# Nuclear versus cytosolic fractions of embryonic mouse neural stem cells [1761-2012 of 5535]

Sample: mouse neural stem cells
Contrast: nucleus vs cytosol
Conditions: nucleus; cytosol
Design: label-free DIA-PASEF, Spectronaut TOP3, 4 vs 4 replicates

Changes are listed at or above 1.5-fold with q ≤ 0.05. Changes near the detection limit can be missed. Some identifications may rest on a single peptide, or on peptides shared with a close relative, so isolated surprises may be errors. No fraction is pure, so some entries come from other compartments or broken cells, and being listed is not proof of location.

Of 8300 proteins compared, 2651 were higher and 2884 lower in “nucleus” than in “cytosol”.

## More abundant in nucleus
Nop10: 4.5x, 4/4 agree, q=3e-05; Dnajc10: 4.5x, 4/4 agree, q=1e-06; Lamb1: 4.5x, 4/4 agree, q=1e-06; Mbd1: 4.5x, 4/4 agree, q=0.001; Pals1: 4.5x, 4/4 agree, q=4e-06; Hcfc1: 4.5x, 4/4 agree, q=6e-07; Dhrs7b: 4.5x, 4/4 agree, q=9e-06; Trerf1: 4.5x, 4/4 agree, q=7e-05; Bcl7b: 4.5x, 4/4 agree, q=0.0001; Snu13: 4.5x, 4/4 agree, q=1e-05; Polr2i: 4.5x, 4/4 agree, q=0.009; Nfia: 4.5x, 4/4 agree, q=8e-07; Dpy19l1: 4.5x, 4/4 agree, q=2e-05; Tada2a: 4.5x, 4/4 agree, q=0.002; Ddx10: 4.5x, 4/4 agree, q=4e-05; Os9: 4.5x, 4/4 agree, q=0.001; Cisd2: 4.5x, 4/4 agree, q=0.002; Eif4a3: 4.5x, 4/4 agree, q=4e-06; Lrrc41: 4.5x, 4/4 agree, q=8e-06; Ints10: 4.5x, 4/4 agree, q=3e-06; Emg1: 4.5x, 4/4 agree, q=3e-06; Atf7: 4.5x, 4/4 agree, q=3e-05; Shmt2: 4.5x, 4/4 agree, q=1e-05; Utp6: 4.4x, 4/4 agree, q=6e-06; Nkrf: 4.4x, 4/4 agree, q=8e-06; Znf22: 4.4x, 4/4 agree, q=4e-06; Rbm17: 4.4x, 4/4 agree, q=2e-06; Wdr76: 4.4x, 4/4 agree, q=1e-06; Cdc27: 4.4x, 4/4 agree, q=1e-05; Gtf2ird1: 4.4x, 4/4 agree, q=0.0003.
Stk35: 4.4x, 4/4 agree, q=0.01; U2surp: 4.4x, 4/4 agree, q=2e-06; Fn1: 4.4x, 4/4 agree, q=2e-06; Ess2: 4.4x, 4/4 agree, q=6e-06; Ccsap: 4.4x, 4/4 agree, q=3e-05; Ints5: 4.4x, 4/4 agree, q=1e-05; Sgpl1: 4.4x, 4/4 agree, q=2e-06; Thoc3: 4.4x, 4/4 agree, q=2e-06; Kansl2: 4.4x, 4/4 agree, q=2e-06; U2af1l4: 4.4x, 4/4 agree, q=0.0004; Gjc1: 4.4x, 4/4 agree, q=7e-05; Rassf1: 4.4x, 4/4 agree, q=0.0002; Ca14: 4.4x, 4/4 agree, q=2e-05; Cyp51a1: 4.4x, 4/4 agree, q=0.002; Osbpl8: 4.4x, 4/4 agree, q=3e-05; Surf6: 4.4x, 4/4 agree, q=0.0001; Kdm5b: 4.4x, 4/4 agree, q=5e-05; Alg8: 4.4x, 4/4 agree, q=2e-05; Kmt2e: 4.4x, 4/4 agree, q=0.0001; Sall2: 4.4x, 4/4 agree, q=2e-06; Apmap: 4.3x, 4/4 agree, q=0.0006; Lrrc8a: 4.3x, 4/4 agree, q=4e-05; Grik2: 4.3x, 4/4 agree, q=0.0001; Ctnna2: 4.3x, 4/4 agree, q=7e-06; Chd2: 4.3x, 4/4 agree, q=2e-06; Uaca: 4.3x, 4/4 agree, q=7e-06; Nomo1: 4.3x, 4/4 agree, q=0.0009; Selenot: 4.3x, 4/4 agree, q=0.0004; Cadm1: 4.3x, 4/4 agree, q=6e-05; Tmem131: 4.3x, 4/4 agree, q=8e-05.
Lmf2: 4.3x, 4/4 agree, q=0.002; Med15: 4.3x, 4/4 agree, q=3e-05; Tshz1: 4.3x, 4/4 agree, q=0.001; U2af2: 4.3x, 4/4 agree, q=4e-06; Yipf4: 4.3x, 4/4 agree, q=5e-05; Scd4: 4.3x, 4/4 agree, q=0.001; B3gat3: 4.3x, 4/4 agree, q=0.0004; Vapa: 4.3x, 4/4 agree, q=2e-05; Lyar: 4.3x, 4/4 agree, q=2e-05; Ddx39b: 4.3x, 4/4 agree, q=6e-06; Gpc4: 4.3x, 4/4 agree, q=3e-05; Prpf38a: 4.3x, 4/4 agree, q=1e-05; Ing1: 4.3x, 4/4 agree, q=6e-06; Icam1: 4.3x, 3/3 agree, q=0.0008; Znf8: 4.3x, 4/4 agree, q=0.0001; Paxbp1: 4.3x, 4/4 agree, q=1e-06; Dpm1: 4.2x, 4/4 agree, q=0.0004; Nup93: 4.2x, 4/4 agree, q=8e-06; Ddx39a: 4.2x, 4/4 agree, q=7e-06; Gtf2h1: 4.2x, 4/4 agree, q=4e-06; Kif18b: 4.2x, 4/4 agree, q=0.0001; Zfr: 4.2x, 4/4 agree, q=4e-06; Dock11: 4.2x, 4/4 agree, q=2e-06; Bcas2: 4.2x, 4/4 agree, q=2e-06; Utp11: 4.2x, 4/4 agree, q=3e-05; Atf6b: 4.2x, 4/4 agree, q=0.0002; Cherp: 4.2x, 4/4 agree, q=2e-06; Ints8: 4.2x, 4/4 agree, q=0.0003; Rnf170: 4.2x, 3/3 agree, q=0.004; Sugp2: 4.2x, 4/4 agree, q=3e-05.
Lrrc8c: 4.2x, 4/4 agree, q=4e-05; Ptpra: 4.2x, 4/4 agree, q=3e-05; Ubxn4: 4.2x, 4/4 agree, q=4e-06; Snrnp200: 4.2x, 4/4 agree, q=2e-06; Lpar1: 4.2x, 4/4 agree, q=0.0001; Saraf: 4.2x, 3/3 agree, q=0.007; Mfsd10: 4.2x, 4/4 agree, q=1e-05; Tmem67: 4.2x, 4/4 agree, q=0.02; Cdh2: 4.2x, 4/4 agree, q=3e-05; Dhx33: 4.2x, 4/4 agree, q=3e-05; Ssbp1: 4.2x, 4/4 agree, q=4e-05; Pex1: 4.2x, 4/4 agree, q=1e-05; Hsd17b12: 4.2x, 4/4 agree, q=6e-06; Cnpy3: 4.2x, 4/4 agree, q=0.003; Sp8: 4.1x, 4/4 agree, q=0.0006; Mbtd1: 4.1x, 4/4 agree, q=9e-06; Zbtb17: 4.1x, 4/4 agree, q=1e-05; Cmtm7: 4.1x, 4/4 agree, q=0.009; Desi2: 4.1x, 3/3 agree, q=0.0001; Ints12: 4.1x, 4/4 agree, q=6e-06; Cnst: 4.1x, 4/4 agree, q=0.0003; Dhx8: 4.1x, 4/4 agree, q=2e-06; Magi3: 4.1x, 4/4 agree, q=0.0001; Znf281: 4.1x, 4/4 agree, q=1e-05; Gmeb2: 4.1x, 4/4 agree, q=2e-05; Colgalt1: 4.1x, 4/4 agree, q=9e-06; Dnajb12: 4.1x, 4/4 agree, q=3e-05; Ccdc86: 4.1x, 4/4 agree, q=0.0001; Nr2c1: 4.1x, 4/4 agree, q=8e-05; Actl6a: 4.1x, 4/4 agree, q=4e-06.
Znf821: 4.1x, 4/4 agree, q=0.0004; Rsl1d1: 4.1x, 4/4 agree, q=0.0003; Cenpm: 4.1x, 4/4 agree, q=0.007; Ints6l: 4.1x, 4/4 agree, q=2e-05; Acad11: 4.1x, 4/4 agree, q=3e-05; Sik3: 4x, 4/4 agree, q=0.0002.

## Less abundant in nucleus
As3mt: 6.4x, 3/3 agree, q=4e-05; Dbr1: 6.4x, 4/4 agree, q=3e-07; Rps21: 6.4x, 4/4 agree, q=0.0001; Rps11: 6.4x, 4/4 agree, q=2e-05; Znhit6: 6.4x, 4/4 agree, q=5e-07; Inpp5f: 6.3x, 4/4 agree, q=2e-07; Cacybp: 6.3x, 4/4 agree, q=2e-07; Amdhd2: 6.3x, 2/2 agree, q=3e-05; Tpt1: 6.3x, 4/4 agree, q=4e-06; Cfdp1: 6.3x, 4/4 agree, q=2e-07; Pex7: 6.3x, 3/3 agree, q=5e-06; Qtrt2: 6.3x, 4/4 agree, q=3e-07; Eef1e1: 6.3x, 4/4 agree, q=3e-07; Gemin5: 6.3x, 4/4 agree, q=6e-07; Ciao3: 6.3x, 4/4 agree, q=5e-06; Pcmt1: 6.3x, 4/4 agree, q=3e-06; Rpl3: 6.3x, 4/4 agree, q=1e-07; Ccdc6: 6.3x, 4/4 agree, q=6e-06; Ppm1e: 6.3x, 4/4 agree, q=8e-05; Tarbp2: 6.3x, 4/4 agree, q=7e-07; Pde12: 6.3x, 4/4 agree, q=3e-07; Rlig1: 6.3x, 2/2 agree, q=0.01; Impa2: 6.3x, 3/3 agree, q=5e-06; Gpx1: 6.3x, 4/4 agree, q=4e-05; Cap1: 6.2x, 4/4 agree, q=5e-05; Cdh12: 6.2x, 2/2 agree, q=0.0009; Vps26a: 6.2x, 4/4 agree, q=7e-07; Rlbp1: 6.2x, 4/4 agree, q=2e-06.
Cfl2: 6.2x, 4/4 agree, q=2e-05; Ap1m1: 6.2x, 4/4 agree, q=3e-06; Arhgap1: 6.2x, 4/4 agree, q=3e-07; Pex19: 6.2x, 4/4 agree, q=5e-06; Rpl36a: 6.2x, 4/4 agree, q=4e-06; Prkar1a: 6.2x, 4/4 agree, q=1e-06; Eif3j1: 6.2x, 4/4 agree, q=2e-06; Gpn1: 6.2x, 4/4 agree, q=1e-06; Nub1: 6.2x, 4/4 agree, q=5e-06; Ttl: 6.2x, 2/2 agree, q=1e-05; Serpinb6: 6.2x, 3/3 agree, q=6e-06; Birc2: 6.2x, 2/2 agree, q=9e-05; Nif3l1: 6.2x, 4/4 agree, q=3e-06; Xpo7: 6.2x, 4/4 agree, q=2e-06; Atp6v1b2: 6.2x, 4/4 agree, q=2e-07; Vps4b: 6.2x, 4/4 agree, q=2e-06; Nars1: 6.2x, 4/4 agree, q=3e-07; Rpsa: 6.1x, 4/4 agree, q=7e-07; Crmp1: 6.1x, 4/4 agree, q=6e-07; Fkbp5: 6.1x, 4/4 agree, q=6e-07; Mkln1: 6.1x, 4/4 agree, q=3e-07; Nherf1: 6.1x, 4/4 agree, q=1e-05; Wdr73: 6.1x, 2/2 agree, q=0.0001; Usp4: 6.1x, 4/4 agree, q=0.0001; Ciao2b: 6.1x, 4/4 agree, q=1e-06; Swap70: 6.1x, 4/4 agree, q=5e-07; Rpl8: 6.1x, 4/4 agree, q=1e-06; Ppcs: 6.1x, 3/3 agree, q=0.0003.
Lancl2: 6.1x, 4/4 agree, q=1e-06; Tdp2: 6.1x, 4/4 agree, q=3e-07; Nemf: 6.1x, 4/4 agree, q=2e-07; Vps29: 6.1x, 4/4 agree, q=2e-06; Paox: 6.1x, 4/4 agree, q=6e-06; Psph: 6.1x, 4/4 agree, q=5e-07; Rpl32: 6.1x, 4/4 agree, q=3e-07; Blvrb: 6.1x, 4/4 agree, q=0.0002; Ugdh: 6x, 4/4 agree, q=5e-05; Iars1: 6x, 4/4 agree, q=9e-07; Stat5b: 6x, 4/4 agree, q=2e-06; Rps24: 6x, 4/4 agree, q=2e-07; Gmpr2: 6x, 4/4 agree, q=1e-06; Prpf39: 6x, 3/3 agree, q=6e-06; Elob: 6x, 4/4 agree, q=4e-06; Irgq: 6x, 4/4 agree, q=1e-07; Tars3: 6x, 4/4 agree, q=4e-05; Rack1: 6x, 4/4 agree, q=3e-07; Iqgap1: 6x, 4/4 agree, q=2e-06; Phax: 6x, 4/4 agree, q=5e-07; Trnau1ap: 6x, 2/2 agree, q=2e-05; Blvra: 6x, 4/4 agree, q=4e-07; Uba1y: 6x, 4/4 agree, q=3e-07; Gpn2: 6x, 4/4 agree, q=3e-06; Glmn: 6x, 4/4 agree, q=1e-06; Gspt1: 6x, 4/4 agree, q=1e-06; Ddx20: 6x, 4/4 agree, q=7e-07; Tbc1d17: 6x, 4/4 agree, q=9e-07.
Ctu1: 6x, 3/3 agree, q=5e-05; Gse1: 6x, 4/4 agree, q=1e-05; Rpl7: 6x, 4/4 agree, q=1e-07; Naxe: 6x, 4/4 agree, q=3e-05; Anxa5: 5.9x, 4/4 agree, q=7e-06; Commd5: 5.9x, 4/4 agree, q=6e-06; Mms19: 5.9x, 4/4 agree, q=2e-05; Nubp2: 5.9x, 4/4 agree, q=8e-07; Eif3i: 5.9x, 4/4 agree, q=4e-07; Aldh7a1: 5.9x, 4/4 agree, q=2e-06; Pde1b: 5.9x, 4/4 agree, q=2e-05; Dpysl3: 5.9x, 4/4 agree, q=5e-07; Rspo3: 5.9x, 2/2 agree, q=6e-05; Ppm1f: 5.9x, 2/2 agree, q=7e-05; Gtdc1: 5.9x, 3/3 agree, q=2e-05; Hus1: 5.9x, 2/2 agree, q=8e-05; Lgalsl: 5.9x, 4/4 agree, q=6e-07; Pfdn5: 5.9x, 4/4 agree, q=5e-07; Psmd8: 5.9x, 4/4 agree, q=3e-07; Ube2m: 5.9x, 4/4 agree, q=1e-06; Eif2b1: 5.8x, 4/4 agree, q=5e-07; Hdac10: 5.8x, 2/2 agree, q=6e-05; Dnaaf5: 5.8x, 3/3 agree, q=5e-06; Eif3m: 5.8x, 4/4 agree, q=3e-07; Zcchc3: 5.8x, 4/4 agree, q=4e-06; Phka2: 5.8x, 2/2 agree, q=0.0003; Scamp2: 5.8x, 4/4 agree, q=2e-06; Otud6b: 5.8x, 4/4 agree, q=6e-07.
Eprs1: 5.8x, 4/4 agree, q=1e-06; Cdkn1b: 5.8x, 3/3 agree, q=0.008; Uros: 5.8x, 4/4 agree, q=9e-07; Ciao1: 5.8x, 3/3 agree, q=4e-06; Psme3: 5.8x, 4/4 agree, q=3e-07; Cyb5r4: 5.8x, 3/3 agree, q=5e-05; Yars1: 5.8x, 4/4 agree, q=1e-07; Vav2: 5.8x, 4/4 agree, q=0.0004; Cks1b: 5.7x, 4/4 agree, q=0.0002; Eif3c: 5.7x, 4/4 agree, q=3e-07; Pja1: 5.7x, 4/4 agree, q=5e-07; Gabarapl2: 5.7x, 4/4 agree, q=2e-06; Kif1b: 5.7x, 4/4 agree, q=2e-06; Tbc1d13: 5.7x, 4/4 agree, q=1e-05.